== Metalloproteinase inhibitor 2 (TIMP2), Canis lupus ==

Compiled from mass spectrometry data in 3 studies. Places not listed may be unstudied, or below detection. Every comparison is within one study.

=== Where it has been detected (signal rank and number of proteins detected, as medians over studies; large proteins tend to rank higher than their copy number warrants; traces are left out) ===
cerebrospinal fluid — no. 170 of 1000 (1 study)

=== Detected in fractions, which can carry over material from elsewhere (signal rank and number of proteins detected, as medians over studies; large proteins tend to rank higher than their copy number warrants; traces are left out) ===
bone marrow mesenchymal stem cells, culture medium — no. 55 of 560 (1 study)
cerebrospinal fluid, depleted of abundant proteins — no. 110 of 1100 (1 study)
cerebrospinal fluid, SEC fraction 5 — no. 220 of 1200 (1 study)
adipose-derived mesenchymal stem cells, culture medium — no. 220 of 770 (1 study)
cerebrospinal fluid, extracellular vesicles — no. 340 of 1300 (1 study)

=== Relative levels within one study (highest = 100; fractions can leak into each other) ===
fractions of cerebrospinal fluid: depleted of abundant proteins 100, whole 62, SEC fraction 5 24, extracellular vesicles 19, down to SEC fraction 4 5

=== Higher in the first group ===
48 h vs 14 h conditioning — conditioned medium of bone marrow-derived mesenchymal stem cells from a healthy adult dog — 2.5-fold (n=3, technical repeats)

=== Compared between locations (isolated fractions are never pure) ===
SEC fraction 3 (EV-enriched) vs intact CSF — pooled cerebrospinal fluid from dogs — 2.9-fold lower (n=3)